## Rv3633 – Uncharacterized protein Rv3633 in Mycobacterium tuberculosis

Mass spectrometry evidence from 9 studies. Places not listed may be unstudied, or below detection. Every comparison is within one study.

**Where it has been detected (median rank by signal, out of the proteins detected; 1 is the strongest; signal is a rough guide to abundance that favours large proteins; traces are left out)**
cultured cells  no. 770 of 2100 (9 studies, middle half 480 to 1100)

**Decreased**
Mycobacterium tuberculosis H37Rv cultures in Sauton's medium | zinc-limited vs zinc-replete medium | 2.5× (n=3)
Mycobacterium tuberculosis H37Ra cells grown in 7H9 medium with OADC | corramycin (0.125x MIC, 5 d) vs DMSO | 2.5× (n=4)